**Alcohol dehydrogenase (CD630_30060), Clostridioides difficile**

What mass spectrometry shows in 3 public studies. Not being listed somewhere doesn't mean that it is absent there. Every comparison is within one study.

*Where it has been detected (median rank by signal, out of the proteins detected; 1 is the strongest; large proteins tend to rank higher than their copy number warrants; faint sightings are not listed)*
cultured cells	#550 of 1500 (2 studies, 180 to 920)
cultured cells (Clostridioides difficile with Agathobacter rectalis)	#610 of 1700 (1 study)

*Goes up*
co-culture with Agathobacter rectalis vs mono-culture [Clostridioides difficile 630 grown anaerobically in mGAM medium]: 1.7-fold (n=4)

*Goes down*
spores vs vegetative cells [spores of Clostridioides difficile 630 vs vegetative cells of Clostridioides difficile 630 grown in culture]: 6.3-fold (n=3)